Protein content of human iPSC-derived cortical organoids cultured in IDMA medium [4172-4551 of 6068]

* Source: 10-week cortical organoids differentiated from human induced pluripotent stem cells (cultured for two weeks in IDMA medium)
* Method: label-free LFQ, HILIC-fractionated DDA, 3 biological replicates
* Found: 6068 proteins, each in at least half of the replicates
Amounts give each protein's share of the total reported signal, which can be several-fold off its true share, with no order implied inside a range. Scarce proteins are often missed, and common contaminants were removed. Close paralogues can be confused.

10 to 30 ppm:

| gene | protein |
| --- | --- |
| AAGAB | Alpha- and gamma-adaptin-binding protein p34 |
| AATF | Protein AATF |
| ABCB8 | Mitochondrial potassium channel ATP-binding subunit |
| ABHD11 | sn-1-specific diacylglycerol lipase ABHD11 |
| ABHD17B | Alpha/beta hydrolase domain-containing protein 17B |
| ACADS | Short-chain specific acyl-CoA dehydrogenase, mitochondrial |
| AGO4 | Protein argonaute-4 |
| AIF1L | Allograft inflammatory factor 1-like |
| AKAP1 | A-kinase anchor protein 1, mitochondrial |
| AKAP7 | A-kinase anchor protein 7 isoforms alpha and beta |
| ALKBH4 | Alpha-ketoglutarate-dependent dioxygenase alkB homolog 4 |
| AMZ2 | Archaemetzincin-2 |
| ANKIB1 | Ankyrin repeat and IBR domain-containing protein 1 |
| AP1S1 | AP-1 complex subunit sigma-1A |
| APBA2 | Amyloid-beta A4 precursor protein-binding family A member 2 |
| APIP | Methylthioribulose-1-phosphate dehydratase |
| APPL2 | DCC-interacting protein 13-beta |
| ARFIP1 | Arfaptin-1 |
| ARID2 | AT-rich interactive domain-containing protein 2 |
| ARL6 | ADP-ribosylation factor-like protein 6 |
| ARL6IP4 | ADP-ribosylation factor-like protein 6-interacting protein 4 |
| ARMH3 | Armadillo-like helical domain-containing protein 3 |
| ASCC1 | Activating signal cointegrator 1 complex subunit 1 |
| ATG7 | Ubiquitin-like modifier-activating enzyme ATG7 |
| ATG9A | Autophagy-related protein 9A |
| B4GAT1 | Beta-1,4-glucuronyltransferase 1 |
| BARGIN | Bargin |
| BCAP29 | B-cell receptor-associated protein 29 |
| BCKDHB | 2-oxoisovalerate dehydrogenase subunit beta, mitochondrial |
| BECN1 | Beclin-1 |
| BLOC1S1 | Biogenesis of lysosome-related organelles complex 1 subunit 1 |
| BMERB1 | bMERB domain-containing protein 1 |
| BNIP1 | Vesicle transport protein SEC20 |
| BORCS5 | BLOC-1-related complex subunit 5 |
| BPTF | Nucleosome-remodeling factor subunit BPTF |
| BRMS1L | Breast cancer metastasis-suppressor 1-like protein |
| CAB39L | Calcium-binding protein 39-like |
| CACNA1E | Voltage-dependent R-type calcium channel subunit alpha-1E |
| CARMIL1 | F-actin-uncapping protein LRRC16A |
| CARMIL2 | Capping protein, Arp2/3 and myosin-I linker protein 2 |
| CCDC127 | Coiled-coil domain-containing protein 127 |
| CCDC88C | Protein Daple |
| CCDC92 | Coiled-coil domain-containing protein 92 |
| CCM2 | Cerebral cavernous malformations 2 protein |
| CCP110 | Centriolar coiled-coil protein of 110 kDa |
| CDC23 | Cell division cycle protein 23 homolog |
| CDC37L1 | Hsp90 co-chaperone Cdc37-like 1 |
| CDK9 | Cyclin-dependent kinase 9 |
| CDKL5 | Cyclin-dependent kinase-like 5 |
| CDKN2D | Cyclin-dependent kinase 4 inhibitor D |
| CERS6 | Ceramide synthase 6 |
| CHMP3 | Charged multivesicular body protein 3 |
| CHN1 | N-chimaerin |
| CIZ1 | Cip1-interacting zinc finger protein |
| CNOT11 | CCR4-NOT transcription complex subunit 11 |
| CNTNAP4 | Contactin-associated protein-like 4 |
| COCH | Cochlin |
| COG8 | Conserved oligomeric Golgi complex subunit 8 |
| COMMD1 | COMM domain-containing protein 1 |
| COQ8B | Atypical kinase COQ8B, mitochondrial |
| COX15 | Heme A synthase COX15 |
| CTH | Cystathionine gamma-lyase |
| CTIF | CBP80/20-dependent translation initiation factor |
| CWC22 | Pre-mRNA-splicing factor CWC22 homolog |
| CWC27 | Spliceosome-associated protein CWC27 homolog |
| CWF19L1 | CWF19-like protein 1 |
| CXorf38 | Uncharacterized protein CXorf38 |
| CYP4X1 | Cytochrome P450 4X1 |
| DACT3 | Dapper homolog 3 |
| DCAF11 | DDB1- and CUL4-associated factor 11 |
| DCTN6 | Dynactin subunit 6 |
| DDX49 | Probable ATP-dependent RNA helicase DDX49 |
| DDX51 | ATP-dependent RNA helicase DDX51 |
| DENND1A | DENN domain-containing protein 1A |
| DERPC | Decreased expression in renal and prostate cancer protein |
| DHPS | Deoxyhypusine synthase |
| DHRS4/DHRS4L2 | Dehydrogenase/reductase SDR family member 4 |
| DHX16 | Pre-mRNA-splicing factor ATP-dependent RNA helicase DHX16 |
| DKK3 | Dickkopf-related protein 3 |
| DNAAF10 | Dynein axonemal assembly factor 10 |
| DNAJC9 | DnaJ homolog subfamily C member 9 |
| DNER | Delta and Notch-like epidermal growth factor-related receptor |
| DUSP12 | Dual specificity protein phosphatase 12 |
| DVL1/DVL1P1 | Segment polarity protein dishevelled homolog DVL-1 |
| DVL3 | Segment polarity protein dishevelled homolog DVL-3 |
| DYNLT3 | Dynein light chain Tctex-type 3 |
| EBNA1BP2 | Probable rRNA-processing protein EBP2 |
| ELP3 | Elongator complex protein 3 |
| EMSY | BRCA2-interacting transcriptional repressor EMSY |
| ENPP4 | Bis(5'-adenosyl)-triphosphatase ENPP4 |
| EPHA3 | Ephrin type-A receptor 3 |
| EPHX2 | Bifunctional epoxide hydrolase 2 |
| ERG28 | Ergosterol biosynthetic protein 28 homolog |
| ERGIC2 | Endoplasmic reticulum-Golgi intermediate compartment protein 2 |
| EXOSC4 | Exosome complex component RRP41 |
| EXOSC8 | Exosome complex component RRP43 |
| EXTL2 | Exostosin-like 2 |
| FABP6 | Gastrotropin |
| FAR1 | Fatty acyl-CoA reductase 1 |
| FBXO38 | F-box only protein 38 |
| FBXW9 | F-box/WD repeat-containing protein 9 |
| FER | Tyrosine-protein kinase Fer |
| FERRY3 | Ferry endosomal RAB5 effector complex subunit 3 |
| FGF12 | Fibroblast growth factor 12 |
| FHIP1B | FHF complex subunit HOOK-interacting protein 1B |
| FKBP1B | Peptidyl-prolyl cis-trans isomerase FKBP1B |
| FMN2 | Formin-2 |
| FNBP1 | Formin-binding protein 1 |
| FNTA | Protein farnesyltransferase/geranylgeranyltransferase type-1 subunit alpha |
| FOXJ3 | Forkhead box protein J3 |
| FRG1 | Protein FRG1 |
| FRY | Protein furry homolog |
| FRYL | Protein furry homolog-like |
| FSTL5 | Follistatin-related protein 5 |
| FXN | Frataxin, mitochondrial |
| GAB1 | GRB2-associated-binding protein 1 |
| GABPA | GA-binding protein alpha chain |
| GABRG2 | Gamma-aminobutyric acid receptor subunit gamma-2 |
| GALNT1 | Polypeptide N-acetylgalactosaminyltransferase 1 |
| GALNT17 | Polypeptide N-acetylgalactosaminyltransferase 17 |
| GATC | Glutamyl-tRNA(Gln) amidotransferase subunit C, mitochondrial |
| GBA3 | Cytosolic beta-glucosidase |
| GCLM | Glutamate--cysteine ligase regulatory subunit |
| GET1 | Guided entry of tail-anchored proteins factor 1 |
| GFER | FAD-linked sulfhydryl oxidase ALR |
| GFM2 | Ribosome-releasing factor 2, mitochondrial |
| GLMN | Glomulin |
| GNG7 | Guanine nucleotide-binding protein G(I)/G(S)/G(O) subunit gamma-7 |
| GOLGA4 | Golgin subfamily A member 4 |
| GOLGA7 | Golgin subfamily A member 7 |
| GOLIM4 | Golgi integral membrane protein 4 |
| GOLPH3 | Golgi phosphoprotein 3 |
| GOSR2 | Golgi SNAP receptor complex member 2 |
| GPC6 | Glypican-6 |
| GPR107 | Protein GPR107 |
| GPRASP2 | G-protein coupled receptor-associated sorting protein 2 |
| GPT2 | Alanine aminotransferase 2 |
| GRAMD4 | GRAM domain-containing protein 4 |
| GRIN2B | Glutamate receptor ionotropic, NMDA 2B |
| GRM7 | Metabotropic glutamate receptor 7 |
| GSTM1 | Glutathione S-transferase Mu 1 |
| GSTT1 | Glutathione S-transferase theta-1 |
| GTF3C3 | General transcription factor 3C polypeptide 3 |
| GTF3C4 | General transcription factor 3C polypeptide 4 |
| GUSB | Beta-glucuronidase |
| HARS2 | Histidine--tRNA ligase, mitochondrial |
| HCN4 | Potassium/sodium hyperpolarization-activated cyclic nucleotide-gated channel 4 |
| HMCES | Abasic site processing protein HMCES |
| HYCC1 | Hyccin |
| IDUA | Alpha-L-iduronidase |
| INPP1 | Inositol polyphosphate 1-phosphatase |
| INPP5A | Inositol polyphosphate-5-phosphatase A |
| INPP5K | Inositol polyphosphate 5-phosphatase K |
| INPPL1 | Phosphatidylinositol 3,4,5-trisphosphate 5-phosphatase 2 |
| INTS3 | Integrator complex subunit 3 |
| IP6K1 | Inositol hexakisphosphate kinase 1 |
| IPO8 | Importin-8 |
| IRF2BP2 | Interferon regulatory factor 2-binding protein 2 |
| IRS2 | Insulin receptor substrate 2 |
| ITGA2 | Integrin alpha-2 |
| JMY | Junction-mediating and -regulatory protein |
| KDM5B | Lysine-specific demethylase 5B |
| KIAA0319L | Dyslexia-associated protein KIAA0319-like protein |
| KIAA1549L | UPF0606 protein KIAA1549L |
| KLHL26 | Kelch-like protein 26 |
| KLHL7 | Kelch-like protein 7 |
| KRIT1 | Krev interaction trapped protein 1 |
| LETMD1 | LETM1 domain-containing protein 1 |
| LGI2 | Leucine-rich repeat LGI family member 2 |
| LIPA | Lysosomal acid lipase/cholesteryl ester hydrolase |
| LMO3 | LIM domain only protein 3 |
| LNPEP | Leucyl-cystinyl aminopeptidase |
| LPP | Lipoma-preferred partner |
| LRATD2 | Protein LRATD2 |
| LRBA | Lipopolysaccharide-responsive and beige-like anchor protein |
| LRRC20 | Leucine-rich repeat-containing protein 20 |
| LUC7L | Putative RNA-binding protein Luc7-like 1 |
| MAGT1 | Dolichyl-diphosphooligosaccharide--protein glycosyltransferase subunit MAGT1 |
| MAN2C1 | Alpha-mannosidase 2C1 |
| MANEAL | Glycoprotein endo-alpha-1,2-mannosidase-like protein |
| MAP2K5 | Dual specificity mitogen-activated protein kinase kinase 5 |
| MAP2K7 | Dual specificity mitogen-activated protein kinase kinase 7 |
| MCOLN1 | Mucolipin-1 |
| MED27 | Mediator of RNA polymerase II transcription subunit 27 |
| MKKS | Alternative protein MKKS |
| MORC3 | MORC family CW-type zinc finger protein 3 |
| MPG | DNA-3-methyladenine glycosylase |
| MROH1 | Maestro heat-like repeat-containing protein family member 1 |
| MRPL18 | Large ribosomal subunit protein uL18m |
| MRPL20 | Large ribosomal subunit protein bL20m |
| MRPL48 | Large ribosomal subunit protein mL48 |
| MRPL55 | Large ribosomal subunit protein mL55 |
| MRPL9 | Large ribosomal subunit protein bL9m |
| MRPS16 | Small ribosomal subunit protein bS16m |
| MRPS17 | Small ribosomal subunit protein uS17m |
| MRTFA | Myocardin-related transcription factor A |
| MT-CO3 | Cytochrome c oxidase subunit 3 |
| MT-ND4 | NADH-ubiquinone oxidoreductase chain 4 |
| MTMR12 | Myotubularin-related protein 12 |
| MTMR6 | Phosphatidylinositol-3,5-bisphosphate 3-phosphatase MTMR6 |
| NAA30 | N-alpha-acetyltransferase 30 |
| NACC1 | Nucleus accumbens-associated protein 1 |
| NCEH1 | Neutral cholesterol ester hydrolase 1 |
| NCOA1 | Nuclear receptor coactivator 1 |
| NCOR1 | Nuclear receptor corepressor 1 |
| NDC1 | Nucleoporin NDC1 |
| NDUFA3 | NADH dehydrogenase [ubiquinone] 1 alpha subcomplex subunit 3 |
| NECAB2 | N-terminal EF-hand calcium-binding protein 2 |
| NECTIN3 | Nectin-3 |
| NELFCD | Negative elongation factor C/D |
| NEU1 | Sialidase-1 |
| NEUROD2 | Neurogenic differentiation factor 2 |
| NFXL1 | NF-X1-type zinc finger protein NFXL1 |
| NME7 | Nucleoside diphosphate kinase homolog 7 |
| NR2C2 | Nuclear receptor subfamily 2 group C member 2 |
| NSMF | NMDA receptor synaptonuclear signaling and neuronal migration factor |
| NTPCR | Cancer-related nucleoside-triphosphatase |
| NUBPL | Iron-sulfur cluster transfer protein NUBPL |
| NUDT12 | NAD-capped RNA hydrolase NUDT12 |
| NUMB | Protein numb homolog |
| OGFOD1 | Prolyl 3-hydroxylase OGFOD1 |
| OLFM2 | Noelin-2 |
| ORC3 | Origin recognition complex subunit 3 |
| PAK1IP1 | p21-activated protein kinase-interacting protein 1 |
| PARS2 | Probable proline--tRNA ligase, mitochondrial |
| PAXBP1 | PAX3- and PAX7-binding protein 1 |
| PAXX | Protein PAXX |
| PCBD1 | Pterin-4-alpha-carbinolamine dehydratase |
| PCDHA2 | Protocadherin alpha-2 |
| PCDHGA3 | Protocadherin gamma-A3 |
| PDCL | Phosducin-like protein |
| PDIA5 | Protein disulfide-isomerase A5 |
| PDLIM3 | PDZ and LIM domain protein 3 |
| PDZD11 | PDZ domain-containing protein 11 |
| PDZD8 | PDZ domain-containing protein 8 |
| PGS1 | CDP-diacylglycerol--glycerol-3-phosphate 3-phosphatidyltransferase, mitochondrial |
| PHAF1 | Phagosome assembly factor 1 |
| PHF21A | PHD finger protein 21A |
| PI4KB | Phosphatidylinositol 4-kinase beta |
| PIK3R2 | Phosphatidylinositol 3-kinase regulatory subunit beta |
| PLA2G4B/JMJD7 | Cytosolic phospholipase A2 beta |
| PMF1 | Polyamine-modulated factor 1 |
| POLD2 | DNA polymerase delta subunit 2 |
| POLR2H | DNA-directed RNA polymerases I, II, and III subunit RPABC3 |
| POLR3C | DNA-directed RNA polymerase III subunit RPC3 |
| POM121 | Nuclear envelope pore membrane protein POM 121 |
| PPP2R2B | Serine/threonine-protein phosphatase 2A 55 kDa regulatory subunit B beta isoform |
| PRDM8 | PR domain zinc finger protein 8 |
| PRKCD | Protein kinase C delta type |
| PRMT2 | Protein arginine N-methyltransferase 2 |
| PRMT7 | Protein arginine N-methyltransferase 7 |
| PRORP | Mitochondrial ribonuclease P catalytic subunit |
| PSMG1 | Proteasome assembly chaperone 1 |
| PSMG2 | Proteasome assembly chaperone 2 |
| PTGR2 | Prostaglandin reductase 2 |
| PTPRJ | Receptor-type tyrosine-protein phosphatase eta |
| PUS7 | Pseudouridylate synthase 7 homolog |
| QTRT2 | Queuine tRNA-ribosyltransferase accessory subunit 2 |
| RAB11FIP2 | Rab11 family-interacting protein 2 |
| RAB11FIP5 | Rab11 family-interacting protein 5 |
| RALB | Ras-related protein Ral-B |
| RALGPS1 | Ras-specific guanine nucleotide-releasing factor RalGPS1 |
| RALYL | RALY RNA binding protein like |
| RASA2 | Ras GTPase-activating protein 2 |
| RASA4/RASA4B | Ras GTPase-activating protein 4 |
| RBBP6 | E3 ubiquitin-protein ligase RBBP6 |
| REM2 | GTP-binding protein REM 2 |
| RFC4 | Replication factor C subunit 4 |
| RFX1 | MHC class II regulatory factor RFX1 |
| RGS12 | Regulator of G-protein signaling 12 |
| RMND1 | Required for meiotic nuclear division protein 1 homolog |
| RNASEH2A | Ribonuclease H2 subunit A |
| RNGTT | mRNA-capping enzyme |
| RPAP1 | RNA polymerase II-associated protein 1 |
| RPIA | Ribose-5-phosphate isomerase |
| RRP1 | Ribosomal RNA processing protein 1 homolog A |
| RSRC2 | Arginine/serine-rich coiled-coil protein 2 |
| RSU1 | Ras suppressor protein 1 |
| RTN4IP1 | NAD(P)H oxidoreductase RTN4IP1, mitochondrial |
| S100A16 | Protein S100-A16 |
| SAP30BP | SAP30-binding protein |
| SCO2 | Protein SCO2 homolog, mitochondrial |
| SDF2L1 | Stromal cell-derived factor 2-like protein 1 |
| SEC11A | Signal peptidase complex catalytic subunit SEC11A |
| SELENOM | Selenoprotein M |
| SEMA4C | Semaphorin-4C |
| SEPTIN10 | Septin-10 |
| SETDB1 | Histone-lysine N-methyltransferase SETDB1 |
| SEZ6 | Seizure protein 6 homolog |
| SEZ6L | Seizure 6-like protein |
| SFSWAP | Splicing factor, suppressor of white-apricot homolog |
| SH3BP4 | SH3 domain-binding protein 4 |
| SH3KBP1 | SH3 domain-containing kinase-binding protein 1 |
| SHC3 | SHC-transforming protein 3 |
| SHF | Src homology 2 domain containing F |
| SIK3 | Serine/threonine-protein kinase SIK3 |
| SIPA1L1 | Signal-induced proliferation-associated 1-like protein 1 |
| SIRT1 | NAD-dependent protein deacetylase sirtuin-1 |
| SLC25A14 | Brain mitochondrial carrier protein 1 |
| SLC25A15 | Mitochondrial ornithine transporter 1 |
| SLC25A17 | Peroxisomal membrane protein PMP34 |
| SLC25A23 | Mitochondrial adenyl nucleotide antiporter SLC25A23 |
| SLC25A27 | Mitochondrial uncoupling protein 4 |
| SLC25A36 | Solute carrier family 25 member 36 |
| SLC41A3 | Solute carrier family 41 member 3 |
| SMARCAD1 | SWI/SNF-related matrix-associated actin-dependent regulator of chromatin subfamily A containing DEAD/H box 1 |
| SMCR8 | Guanine nucleotide exchange protein SMCR8 |
| SMYD3 | Histone-lysine N-methyltransferase SMYD3 |
| SNAPIN | SNARE-associated protein Snapin |
| SNRPC | U1 small nuclear ribonucleoprotein C |
| SNX17 | Sorting nexin-17 |
| SNX18 | Sorting nexin-18 |
| SOX11 | Transcription factor SOX-11 |
| SPTLC2 | Serine palmitoyltransferase 2 |
| SRP19 | Signal recognition particle 19 kDa protein |
| ST3GAL1 | CMP-N-acetylneuraminate-beta-galactosamide-alpha-2,3-sialyltransferase 1 |
| STAT5B | Signal transducer and activator of transcription 5B |
| STK11IP | Serine/threonine-protein kinase 11-interacting protein |
| STS | Steryl-sulfatase |
| STX18 | Syntaxin-18 |
| SULF2 | Extracellular sulfatase Sulf-2 |
| TARBP2 | RISC-loading complex subunit TARBP2 |
| TARS3 | Threonine--tRNA ligase 2, cytoplasmic |
| TBC1D22A | TBC1 domain family member 22A |
| TDP2 | Tyrosyl-DNA phosphodiesterase 2 |
| TECPR2 | Tectonin beta-propeller repeat-containing protein 2 |
| THRA | Thyroid hormone receptor alpha |
| THTPA | Thiamine-triphosphatase |
| TIA1 | Cytotoxic granule associated RNA binding protein TIA1 |
| TIMM10 | Mitochondrial import inner membrane translocase subunit Tim10 |
| TIMMDC1 | Complex I assembly factor TIMMDC1, mitochondrial |
| TK2 | Thymidine kinase 2, mitochondrial |
| TLE5 | TLE family member 5 |
| TMEM120A | Transmembrane protein 120A |
| TMEM201 | Transmembrane protein 201 |
| TMEM41B | Transmembrane protein 41B |
| TMEM9 | Proton-transporting V-type ATPase complex assembly regulator TMEM9 |
| TNRC6C | Trinucleotide repeat-containing gene 6C protein |
| TOP2A | DNA topoisomerase 2-alpha |
| TOP3B | DNA topoisomerase 3-beta-1 |
| TPPP3 | Tubulin polymerization-promoting protein family member 3 |
| TRAF3 | TNF receptor-associated factor 3 |
| TRIM27 | Zinc finger protein RFP |
| TRIOBP | TRIO and F-actin-binding protein |
| TRMT1 | tRNA (guanine(26)-N(2))-dimethyltransferase |
| TRMT1L | tRNA (guanine(27)-N(2))-dimethyltransferase |
| TRMT61A | tRNA (adenine(58)-N(1))-methyltransferase catalytic subunit TRMT61A |
| TXLNG | Gamma-taxilin |
| TXNDC12 | Thioredoxin domain-containing protein 12 |
| U2AF1 | Splicing factor U2AF 35 kDa subunit |
| UBE2G2 | Ubiquitin-conjugating enzyme E2 G2 |
| UBL7 | Ubiquitin-like protein 7 |
| UBR7 | Putative E3 ubiquitin-protein ligase UBR7 |
| UNC13B | Protein unc-13 homolog B |
| UPRT | Uracil phosphoribosyltransferase homolog |
| URM1 | Ubiquitin-related modifier 1 |
| UTP15 | U3 small nucleolar RNA-associated protein 15 homolog |
| VARS2 | Valine--tRNA ligase, mitochondrial |
| VASH1 | Tubulinyl-Tyr carboxypeptidase 1 |
| VPS9D1 | VPS9 domain-containing protein 1 |
| WASH3P/WASH2P/WASHC1 | Putative WAS protein family homolog 3 |
| WDR24 | GATOR2 complex protein WDR24 |
| WDR55 | WD repeat-containing protein 55 |
| WDR70 | WD repeat-containing protein 70 |
| WDR81 | WD repeat-containing protein 81 |
| WDR91 | WD repeat-containing protein 91 |
| XIAP | E3 ubiquitin-protein ligase XIAP |
| ZBTB18 | Zinc finger and BTB domain-containing protein 18 |
| ZC3H11A | Zinc finger CCCH domain-containing protein 11A |
| ZC3HC1 | Zinc finger C3HC-type protein 1 |
| ZCCHC17 | Zinc finger CCHC domain-containing protein 17 |
| ZER1 | Protein zer-1 homolog |
| ZFYVE1 | Zinc finger FYVE domain-containing protein 1 |
| ZFYVE19 | Abscission/NoCut checkpoint regulator |
| ZMAT2 | Zinc finger matrin-type protein 2 |
| ZMIZ1 | Zinc finger MIZ domain-containing protein 1 |
| ZNF24 | Zinc finger protein 24 |
| ZNF316 | Zinc finger protein 316 |
| ZNF629 | Zinc finger protein 629 |
| ZNRF2 | E3 ubiquitin-protein ligase ZNRF2 |